Normal mucosa of esophagus-specific gene 1 protein (NMES1), Homo sapiens [Q9C002]

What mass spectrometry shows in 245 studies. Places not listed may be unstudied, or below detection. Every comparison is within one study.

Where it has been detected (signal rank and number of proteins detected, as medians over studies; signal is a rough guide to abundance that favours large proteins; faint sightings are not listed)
• jejunal enterocytes  #250 of 6200 (1 study)
• BT12 cells  #160 of 2400 (1 study)
• NCI-H2030 cells  #250 of 5600 (2 studies, 240 to 270)
• monocyte-derived mature dendritic cells (Homo sapiens with Human alphaherpesvirus 1)  #220 of 3900 (1 study)
• colon goblet cells  #300 of 6800 (1 study)
• NCI-H23 cells  #290 of 5400 (2 studies, 210 to 360)
• monocyte-derived mature dendritic cells  #250 of 3900 (1 study)
• intestinal organoid monolayers (Homo sapiens with microbial community)  #320 of 6300 (1 study)
• sperm  #270 of 3300 (8 studies, middle half 120 to 410)
• rectal cancer  #300 of 4000 (1 study)
• monocyte-derived mature dendritic cells (Homo sapiens with Human alphaherpesvirus 2)  #300 of 3900 (1 study)
• bronchial epithelial cells (Homo sapiens with Severe acute respiratory syndrome coronavirus 2)  #360 of 5400 (1 study)
• mature monocyte-derived dendritic cells  #310 of 3800 (1 study)
• mature monocyte-derived dendritic cells (Homo sapiens with human herpesvirus 2)  #320 of 3800 (1 study)
• jejunal mucosa  #460 of 6400 (1 study)
• mature monocyte-derived dendritic cells (Homo sapiens with human herpesvirus 1)  #360 of 3800 (1 study)
• ileum  #380 of 3500 (1 study)
• semen  #280 of 1800 (1 study)
• microglia  #560 of 7200 (1 study)
• ileal surface epithelium  #220 of 1100 (1 study)
• transplanted colon organoids  #460 of 4700 (1 study)
• HCC1937 cells  #440 of 4100 (1 study)
• bronchial epithelial cells (Homo sapiens with Severe acute respiratory syndrome-related coronavirus)  #600 of 5400 (1 study)
• macrophages  #530 of 3900 (1 study)
• skin organoid epidermis  #730 of 7100 (1 study)
• colon mucosa  #540 of 3700 (4 studies, 310 to 610)
• HUVEC-CS cells  #740 of 5900 (1 study)
• organotypic epidermis  #810 of 6700 (1 study)
• intestine  #460 of 2200 (1 study)
• iPSC-derived macrophages  #830 of 6400 (2 studies, 420 to 1200)
• MDA-MB-415 cells  #660 of 4000 (1 study)
• circulating osteoprogenitor cells  #570 of 2900 (1 study)
• pancreatic ductal adenocarcinoma xenograft (Homo sapiens with Mus musculus)  #590 of 2800 (1 study)
• colon  #750 of 4300 (7 studies, 290 to 1500)
• Panc 10.05 cells  #910 of 5500 (1 study)
• Caki-1 cells  #450 of 1200 (1 study)
• pancreatic duct-like organoids  #800 of 3900 (1 study)
• MKN45 cells  #650 of 2400 (1 study)
• PEO1 cells  #1100 of 6300 (1 study)
• CFPAC-1 cells  #680 of 2300 (1 study)
• H1975 cells  #790 of 3000 (1 study)
• bile duct  #1000 of 4600 (1 study)
• ascending colon  #710 of 2300 (1 study)
• intervertebral disc (Homo sapiens with Mycobacterium tuberculosis)  #600 of 1400 (1 study)
• Panc-1 cells  #1300 of 6200 (6 studies, 980 to 4100)
• colorectal adenoma  #1200 of 5200 (2 studies, 610 to 1800)
• monocyte-derived macrophages  #1100 of 4300 (7 studies, 140 to 1900)
• monocytes  #990 of 2900 (2 studies, 920 to 1000)
• luminal progenitor cells  #1400 of 5800 (1 study)
• pancreatic islets  #1400 of 5200 (2 studies)
• tear fluid and conjunctival cells  #640 of 1100 (1 study)
• HCC827 cells  #1300 of 4500 (2 studies, 630 to 2000)
• bronchial epithelial cells  #1300 of 4600 (2 studies, 900 to 1700)
• HPAC cells  #950 of 2400 (1 study)
• ocular surface  #790 of 1600 (1 study)
• lung adenocarcinoma cells  #1700 of 7100 (2 studies, 560 to 2800)
• terminal ileum  #790 of 1500 (1 study)
• SCaBER cells  #1500 of 5400 (1 study)
• triple-negative breast cancer cells  #970 of 2300 (1 study)
• pancreatic ductal adenocarcinoma cells  #780 of 1400 (1 study)
• testis  #1600 of 5700 (1 study)
• patient-derived tumoroids  #1700 of 6600 (1 study)
• stem cell-derived islets  #1400 of 4700 (1 study)
• monocytes (Homo sapiens with Zika virus)  #1100 of 2800 (1 study)
• PL45 cells  #1100 of 2500 (1 study)
• pancreatic cancer cell lines  #1300 of 3500 (1 study)
• esophagus  #1700 of 5800 (3 studies, 1600 to 1800)
• colorectal tumor  #1500 of 4000 (5 studies, 430 to 1800)
• proximal colon  #900 of 1600 (1 study)
• low-grade serous ovarian carcinoma cell lines  #1700 of 5500 (1 study)
• distal colon  #920 of 1600 (1 study)
• DU145 cells  #1800 of 6200 (2 studies, 1500 to 2200)
• esophageal epithelium  #1200 of 2500 (1 study)
• placenta barrier model  #2000 of 7000 (1 study)
• NCI-H292 cells  #1900 of 6000 (1 study)
• pancreatic tumor epithelium  #1400 of 3200 (1 study)
• stratum corneum  #1400 of 3500 (1 study)
• MDA-MB-231 cells  #1800 of 5400 (14 studies, middle half 1400 to 3100)
• liver metastasis  #2100 of 7000 (1 study)
• RCC4 cells  #2100 of 6300 (1 study)
• podocytes  #1300 of 2400 (1 study)
• Capan-2 cells  #1400 of 2400 (1 study)
• epidermis  #1200 of 1900 (1 study)
• colon organoids  #2100 of 5400 (2 studies)
• A431 cells  #2300 of 6200 (4 studies, 380 to 4400)
• HFF-1 cells (Homo sapiens with Human betaherpesvirus 5)  #2000 of 5100 (1 study)
• UM-UC-3 cells  #2100 of 5200 (1 study)
• MCF10A cells  #2400 of 6300 (3 studies, 390 to 4900)
• sputum  #1300 of 1900 (2 studies, 1300 to 1400)
• jejunal enteroids  #2500 of 6700 (1 study)
• ACHN cells  #1800 of 3400 (1 study)
• A549 cells (Homo sapiens with Severe acute respiratory syndrome coronavirus 2)  #2400 of 6000 (2 studies, 1000 to 3800)
• intestinal epithelial cell monolayers  #2300 of 5500 (1 study)
• NCI-H1568 cells  #2700 of 7200 (1 study)
• placental villi  #1800 of 3200 (1 study)
• tonsil  #2300 of 5000 (1 study)
• JJN-3 cells  #3200 of 8400 (1 study)
• low-grade serous ovarian cancer cells  #2000 of 3400 (1 study)
• tear fluid  #2000 of 3200 (2 studies, 1800 to 2100)
• Calu-3 cells  #3000 of 7400 (2 studies, 1700 to 4300)
• Calu-3 cells (Homo sapiens with Severe acute respiratory syndrome coronavirus 2)  #3000 of 7400 (4 studies, 880 to 4500)
• colorectal cancer organoids  #2800 of 6400 (1 study)
• pancreatic tumor  #3100 of 7600 (3 studies, 1600 to 3500)
• iPSC-derived microglia  #2500 of 4800 (4 studies, 410 to 4400)
• head and neck squamous cell carcinoma tumor  #3400 of 9200 (1 study)
• placental villi (Homo sapiens with Zika virus)  #2000 of 3200 (1 study)
• sonicate fluid  #1900 of 2700 (1 study)
• SW1463 cells  #3400 of 8600 (1 study)
• pancreas  #2900 of 6200 (1 study)
• LM2 cells  #3200 of 7400 (1 study)
• SK-HEP-1 cells  #2300 of 3600 (1 study)
• DKFZ-BT66 cells  #2900 of 5700 (1 study)
• SU.86.86 cells  #3400 of 7900 (1 study)
• HFFF-TERT fibroblasts (Homo sapiens with Human betaherpesvirus 5)  #3400 of 7800 (1 study)
• pancreatic cancer cells  #3100 of 6300 (1 study)
• epidermis of skin equivalent  #2400 of 3700 (1 study)
• skin fibroblasts  #2700 of 4500 (1 study)
• Caco-2 cells  #2900 of 5200 (1 study)
• skin-derived mast cells  #2700 of 4100 (1 study)
• EBC-1 cells  #3000 of 5000 (2 studies, 1100 to 4800)
• EGI-1 cells  #3200 of 5800 (1 study)
• gastric cancer cell lines  #3700 of 7500 (1 study)
• A549 cells (Homo sapiens with Influenza A virus)  #3200 of 5600 (3 studies, 2800 to 3700)
• cultured cancer cells  #4000 of 8300 (1 study)
• HFFF2 cells (Homo sapiens with Human betaherpesvirus 5)  #3600 of 6800 (1 study)
• PNT1A cells  #3200 of 5300 (1 study)
• liver  #3300 of 5600 (3 studies, 1600 to 3700)
• A549-ACE2 cells (Homo sapiens with Severe acute respiratory syndrome coronavirus 2)  #3400 of 5700 (1 study)
• hepatic stellate cells  #3700 of 6400 (1 study)
• A549-ACE2 cells (Homo sapiens with Severe acute respiratory syndrome-related coronavirus)  #3500 of 5700 (1 study)
• lung  #3300 of 5300 (4 studies, 1100 to 5600)
• urinary bladder  #3100 of 4600 (1 study)
• HLE-B3 cells  #3100 of 4600 (1 study)
• MIA PaCa-2 cells  #3900 of 7300 (2 studies, 3700 to 4200)
• cancer cell lines  #3800 of 6600 (1 study)
• LS1034 cells  #4100 of 7900 (1 study)
• MFM223 and MDA-MB-231 cells  #3900 of 6900 (1 study)
• astrocytes (Homo sapiens with Severe acute respiratory syndrome coronavirus 2)  #3500 of 5600 (1 study)
• A549 cells  #4200 of 7700 (6 studies, 3600 to 5400)
• A549-ACE2 cells  #3600 of 5700 (1 study)
• ovarian tumor  #4300 of 7700 (2 studies, 3800 to 4800)
• A375 cells  #3900 of 6100 (2 studies, 3700 to 4100)
• mammary xenograft tumor (Homo sapiens with Mus musculus)  #4600 of 8100 (1 study)
• SW1990 cells  #4300 of 7000 (1 study)
• liver spheroids  #4000 of 5900 (1 study)
• granulosa cells  #3900 of 5700 (1 study)
• mesenchymal stem cells  #4300 of 6800 (1 study)
• LS180 cells  #7600 of 11000 (1 study)

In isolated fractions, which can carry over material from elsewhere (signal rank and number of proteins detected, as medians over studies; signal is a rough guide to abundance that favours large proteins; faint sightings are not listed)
• 16HBE14o- cells, microvesicles  #240 of 3800 (1 study)
• pancreatic cancer cell lines, nucleus  #480 of 2800 (1 study)
• 16HBE14o- cells, microvesicles (Homo sapiens with Mycobacteroides abscessus)  #950 of 4500 (1 study)

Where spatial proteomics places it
• mitochondrion (UniProt gives nucleus)  MRC-5 cells, fibroblasts

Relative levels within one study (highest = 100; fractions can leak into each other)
• biliary tract cancer cell lines 100, pancreas cancer cell lines 91, kidney cancer cell lines 70, upper aerodigestive tract cancer cell lines 35, down to endometrium cancer cell lines 5
• hCMEC/D3 cells plasma membrane 100, hCMEC/D3 cells crude membranes 91, HBMEC/ciB cells plasma membrane 8, HBMEC/ciB cells crude membranes 5
• SUM149PT cells 100, BT-20 cells 13, HCC1143 cells 12, HCC38 cells 10, down to MDA-MB-157 cells 8
• HCC1937 cells 100, MDA-MB-231 cells 52, BT-549 cells 16, MDA-MB-468 cells 9, down to HCC2157 cells 7
• HCC1937 cells 100, MDA-MB-415 cells 63, MCF7 cells 11, BT-20 cells 4, down to T47D cells 1
• SU.86.86 cells 100
• HLE cells 100, HLF cells 33, PLC/PRF/5 cells 12, PH5CH hepatocytes 6, down to SNU-387 cells 3
• NCI-H2030 cells 100, A431 cells 14, NCI-H1975 cells 1
• Panc 10.05 cells 100, PANC-1 cells 23, SW1990 cells 7, HPAC cells 5, down to MIA PaCa-2 cells 1
• HLE cells 100, HLF cells 33, PLC/PRF/5 cells 12, PH5CH cells 6, down to SNU-387 cells 3
• NCI-H23 cells culture medium 100, NCI-H1437 cells culture medium 19
• fractions of MDA-MB-231 cells: blebbisomes 100, motile vesicles 54, large extracellular vesicles 9, small extracellular vesicles 1

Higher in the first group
• 6 Gy irradiation (48 h) vs untreated, in PBRM1 knockout cells, in human 1BR3-hTERT immortalized fibroblasts: 2.8-fold (n=2)
• gefitinib (48 h) vs untreated, both with control siRNA, in human A431 epidermoid carcinoma cells: 1.8-fold (n=3)
• gefitinib (48 h) vs untreated, both with BCL6 siRNA, in human A431 epidermoid carcinoma cells: 1.6-fold (n=3)
• PR8 wild-type influenza A virus infection vs mock, in human A549 cells: 1.9-fold (n=6)
• PR8 virus with NS1 F103/M106 infection vs mock, in human A549 cells: 1.7-fold (n=6)
• NS1 G184R vs NS1 G184 virus (dsRNA-binding mutant, F103/M106 background), in human A549 cells: 3.5-fold (n=6)
• bleomycin (60 ug/mL, 72 h) vs DMSO control, in human A549 lung adenocarcinoma cells: 1.8-fold (n=5)
• influenza A virus infection (18 h) vs mock, in human A549 cells: 3.2-fold (n=3)
• cisplatin vs dimethylformamide vehicle, in human A549 lung carcinoma cells: 1.9-fold (n=5)
• nsp15 H235A EndoU mutant vs wild-type SARS-CoV-2 (72 h), in human stem cell-derived lung alveolar type II epithelial cells: 2.3-fold (n=3)
• nsp15 K290A EndoU mutant vs wild-type SARS-CoV-2 (72 h), in human stem cell-derived lung alveolar type II epithelial cells: 3.1-fold (n=3)
• SARS-CoV-2 infection vs mock, in primary human brain astrocytes cultured from healthy cortical tissue: 3.8-fold (n=3)
• HIV-1 and SARS-CoV-2 co-infection vs mock, in primary human brain astrocytes cultured from healthy cortical tissue: 1.8-fold (n=3)
• triple-negative breast tumor vs matched adjacent non-tumor tissue, in surgically resected breast tissue from patients with triple-negative breast cancer: 3.2-fold (n=9)
• SARS-CoV infection vs mock, both vehicle-treated, in primary normal human bronchial epithelial cells (NHBE) grown in culture: 4.7-fold (n=6)
• SARS-CoV-2 infection vs mock, both vehicle-treated, in primary normal human bronchial epithelial cells (NHBE) grown in culture: 8.8-fold (n=6)
• alpha variant SARS-CoV-2 (7 days) vs not infected, in human Calu-3 lung adenocarcinoma cells: 1.3-fold (n=3)
• differentiated cells vs stem cells, in differentiated epithelial cells of human colon organoids grown in vitro vs stem cells of human colon organoids grown in vitro: 4.6-fold (n=3)
• goblet cells vs stem cells, in goblet cells of human colon organoids grown in vitro vs stem cells of human colon organoids grown in vitro: 2-fold (n=3)
• p62 knockdown vs control shRNA, in cultured human cancer cells carrying mutant p53 R273H: 1.7-fold (n=2)
• p53 and p62 double knockdown vs control shRNA, in cultured human cancer cells carrying mutant p53 R273H: 2-fold (n=2)
• toxic epidermal necrolysis vs healthy skin, in pan-cytokeratin-positive keratinocytes laser-microdissected from FFPE skin biopsies of people: 2.6-fold (n=5)
• neoplastic parenchyma vs histologically healthy acinar parenchyma, in microdissected parenchymal regions of pancreas from pancreatic ductal adenocarcinoma patients: 2.2-fold (n=9)
• HSV-1 infection 36 h vs 0 h, in human gingival fibroblasts cultured in vitro: 6-fold (n=3)
• HSV-1 infection 48 h vs 0 h, in human gingival fibroblasts cultured in vitro: 4.7-fold (n=3)
• HSV-1 infection 72 h vs 0 h, in human gingival fibroblasts cultured in vitro: 7.1-fold (n=3)
• chloroquine vs untreated, in human Hap1 cells: 3.3-fold (n=2)
• TGFB1 (10 ng/mL, 48 h) vs untreated, in human HCCLM3 hepatocellular carcinoma cells: 16-fold (n=3)
• chronic heat stress 39 °C for 4 days vs 37 °C, Hsp90β knockout, in human HEK293T cells: 2.3-fold (n=3)
• HCMV infection (72 h) vs mock, in wild-type cells, in human HFF-1 foreskin fibroblasts: quantified only in WT HCMV 72h (n=4)
• HCMV infection (48 h) vs mock, in ZAP knockout cells, in human HFF-1 foreskin fibroblasts: quantified only in KO HCMV 48h (n=4)
• HCMV infection (72 h) vs mock, in ZAP knockout cells, in human HFF-1 foreskin fibroblasts: 13-fold (n=4)
• replicative senescent vs proliferative cells, in human IMR90 lung fibroblasts: quantified only in Senescent (n=4)
• replicative senescence vs proliferative cells, in human IMR90 lung fibroblasts: quantified only in Senescent (n=4)
• replicative senescence vs proliferative, in human IMR90 lung fibroblasts: 3.2-fold (n=4)
• replicative senescence vs proliferative, both treated with 8 uM Bortezomib for 4 h, in human IMR90 lung fibroblasts: 4.3-fold (n=4)
• day 17 of differentiation vs day 0, in human induced pluripotent stem cells differentiated into keratinocytes in culture: quantified only in Day 17 (n=5)
• IFNγ plus LPS vs IL-4 (48 h), in macrophages differentiated from human induced pluripotent stem cells: 8.1-fold (n=3)
• LPS (6 h) vs unstimulated, in human iPSC-derived macrophages (KOLF2 line) differentiated in culture: 2.1-fold (n=3)
• LPS (24 h) vs unstimulated, in human iPSC-derived macrophages (KOLF2 line) differentiated in culture: 4.9-fold (n=3)
• LPS (100 ng/ml, 24 h) vs untreated, in human iPSC-derived microglia from healthy control lines: 6.1-fold (n=2, technical repeats)
• basal-out suspension culture vs Matrigel culture, both in differentiation medium for 6 days, in human jejunal enteroids derived from adult stem cells: 17-fold (n=4)
• apical-out suspension culture vs Matrigel culture, both in differentiation medium for 6 days, in human jejunal enteroids derived from adult stem cells: 25-fold (n=4)
• erdafitinib-resistant vs parental, in human JMSU1 bladder cancer cells: 29-fold (n=3)
• 100 nM CG-428 (2 h) vs DMSO, in human KM-12 colorectal cancer cells: 1.8-fold (n=3)
• co-culture with MDA-MB-231 cells (24 h, Transwell) vs culture alone, in human MCF7 breast cancer cells: 1.4-fold (n=3)
• CD44 siRNA knockdown vs control, in human MDA-MB-231 breast cancer cells: 1.4-fold (n=3)
• palbociclib (7 days) vs DMSO, in serum-containing medium, in human MDA-MB-231 breast cancer cells: 7.2-fold (n=2)
• palbociclib (7 days) vs DMSO, serum-free medium for the last 24 h, in human MDA-MB-231 breast cancer cells: 5.4-fold (n=3)
• wild-type CXCR4 overexpression vs control, in human MDA-MB-231 breast cancer cells: 2.6-fold (n=3)
• M1 polarization (LPS + IFN-gamma) vs M2 polarization (IL-4 + IL-13), in in vitro polarized macrophages derived from blood monocytes of healthy donors: 3-fold (n=3)
• CAF-induced MDSC vs immature dendritic cells, in monocyte-derived myeloid cells from healthy human blood donors: 17-fold (n=3)
• RMC-7977 (168 h) vs DMSO, in human PANC-1 pancreatic cancer cells: 1.9-fold (n=3)
• pancreatic ductal adenocarcinoma vs normal, in formalin-fixed paraffin-embedded pancreas tissue from people: quantified only in ductal adenocarcinoma (n=9)
• 500 nM brequinar (7 days) vs DMSO, in human PaTu-8902 pancreatic cancer cells: 8.3-fold (n=3)
• 5 uM brequinar (7 days) vs DMSO, in human PaTu-8902 pancreatic cancer cells: 12-fold (n=3)
• long-term zinc treatment vs untreated, in human PC-3 prostate cancer cells: 3.9-fold (n=3)
• IL-1β priming vs unprimed, in conditioned medium of placenta-derived mesenchymal stromal cells from human donors: 4.8-fold (n=3)
• 3D culture vs 2D culture, in human SK-HEP-1 hepatocellular carcinoma cells: 6.4-fold (n=4)
• GPX1 shRNA knockdown vs non-targeting control shRNA, in human T-5H-FC#1 myxoid liposarcoma model cells transduced with lentiviral shRNA, grown as adherent monolayer cultures: 2.8-fold (n=3)
• BAP1 overexpression vs control, in trophoblast organoids derived from human trophoblast stem cells: 2-fold (n=3)

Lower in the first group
• Crohn's disease affected area vs control, in ascending colon biopsies from pediatric patients: 2.9-fold (n=32)
• ulcerative colitis affected area vs control, in ascending colon biopsies from pediatric patients: 3.2-fold (n=30)
• Crohn's disease affected area vs non-affected area, in ascending colon biopsies from pediatric patients: 2.6-fold (n=32)
• osteogenic induction for 14 days vs growth medium (day 0), control shRNA cells, in human ASC/TERT1 adipose-derived mesenchymal stem cells carrying a control shRNA vector: 3.2-fold (n=3)
• DZNep vs vehicle, SARS-CoV-2 infected, in primary normal human bronchial epithelial cells (NHBE) grown in culture: 1.6-fold (n=6)
• colon tumour vs non-tumour mucosa, in extracellular vesicles isolated from the interstitium of human colon tissue: 9-fold (n=10)
• primary colorectal cancer tumour vs normal colon tissue, in formalin-fixed paraffin-embedded tissue from colorectal cancer patients: 2.5-fold (n=16)
• colorectal cancer tumor vs adjacent normal tissue, in colon tissue from colorectal cancer patients: 3-fold (n=45)
• inflamed Crohn's disease vs non-IBD control, in colon mucosa from surgical resections of humans: 2.5-fold (n=8)
• colorectal adenocarcinoma vs matched benign colonic mucosa, in colorectal adenocarcinoma tissue of colorectal cancer patients vs colonic mucosa of colorectal cancer patients: 5.6-fold (n=15)
• conversion into adipocyte-like cells vs non-converted fibroblasts, in normal human dermal fibroblasts cultured in vitro: 3.5-fold (n=6)
• STIL vs FOXJ1-negative epithelium, in laser-microdissected epithelial cells from human fallopian tube lesions and high-grade serous carcinoma: 2.7-fold (n=8)
• chronic heat stress 39 °C for 1 day vs 37 °C, wild type, in human HEK293T cells: 1.7-fold (n=3)
• testosterone, follistatin and myokine cocktail combined vs untreated, in human embryonic stem cell-derived skeletal muscle myotubes (GENEA016 line) differentiated in culture: 1.9-fold (n=3)
• follistatin vs untreated, in human embryonic stem cell-derived skeletal muscle myotubes (GENEA016 line) differentiated in culture: 2.3-fold (n=3)
• ulcer edge vs paired non-involved tissue, in ileal biopsies from patients with Crohn's disease: 1.5-fold (n=8)
• passage 0 vs day 17 of differentiation, in human induced pluripotent stem cells differentiated into keratinocytes in culture: quantified only in Day 17 (n=5)
• liver metastasis vs normal adjacent colon mucosa, in liver tissue of patients with metastatic colorectal cancer vs colon tissue of patients with metastatic colorectal cancer: 8.9-fold (n=4)
• M2a vs M1 polarization, both in 2D culture, in human macrophages cultured on type I collagen: 2.8-fold (n=2)
• M2a vs M1 polarization, both in 3D collagen gel, in human macrophages cultured on type I collagen: 5.8-fold (n=2)
• M2a (M-CSF, then IL-4 and IL-13) vs M1 (GM-CSF, then LPS and IFN-γ), in primary human monocyte-derived macrophages differentiated in vitro from blood CD14+ monocytes: 12-fold (n=4)
• M2c (M-CSF, then IL-10) vs M1 (GM-CSF, then LPS and IFN-γ), in primary human monocyte-derived macrophages differentiated in vitro from blood CD14+ monocytes: 13-fold (n=4)
• extracellular ORF8 (48 h) vs mock, in human monocyte-derived M1 macrophages (M-CSF differentiated, then LPS and IFN-γ for 2 days): 1.7-fold (n=3)
• periprosthetic joint infection vs non-infectious arthroplasty failure, in sonicate fluid from arthroplasty components removed at revision surgery from people: 1.8-fold (n=24)
• 1 nM R1881 for 28 h vs DMSO, in human VCaP prostate cancer cells after 2 days in hormone-deprived medium: 1.7-fold (n=3)

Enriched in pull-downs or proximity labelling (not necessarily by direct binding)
• galectin-9 IP vs isotype IgG IP, in anti-galectin-9 immunoprecipitates from human monocyte-derived dendritic cells vs anti-IgG isotype control immunoprecipitates from human monocyte-derived dendritic cells: 2.6-fold (n=3)

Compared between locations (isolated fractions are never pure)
• FOXJ1-positive vs FOXJ1-negative epithelium, in laser-microdissected epithelial cells from human fallopian tube lesions and high-grade serous carcinoma: 1.7-fold higher (n=25)
• HBMEC/ciB vs hCMEC/D3 plasma membrane, in Homo sapiens plasma membrane: 10-fold lower (n=3)
• HLE cells vs PH5CH hepatocytes, in Homo sapiens: 12-fold higher (n=3)
• MoVes vs small EVs, in extracellular vesicles from human MDA-MB-231 breast cancer cells: 50-fold higher (n=3)
• islets vs exocrine tissue, non-pregnant, in Homo sapiens: 6.2-fold higher (n=6)